Danio rerio Serine/threonine-protein phosphatase (ppp1cb)

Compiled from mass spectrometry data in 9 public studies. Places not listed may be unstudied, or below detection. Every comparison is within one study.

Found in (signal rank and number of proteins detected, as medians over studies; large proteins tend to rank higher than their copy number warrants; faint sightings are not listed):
- sperm: rank 320 of 4700 (1 study)
- ventricle: rank 500 of 5000 (1 study)
- atrium: rank 590 of 5300 (1 study)
- testis: rank 330 of 1100 (1 study)
- heart: rank 420 of 1200 (1 study)
- liver: rank 980 of 5200 (1 study)
- gastrointestinal tract: rank 770 of 1700 (1 study)
- endothelial cells: rank 880 of 2000 (1 study)
- PAC2 cells: rank 1900 of 6400 (1 study)
- larval trunk: rank 2300 of 5700 (1 study)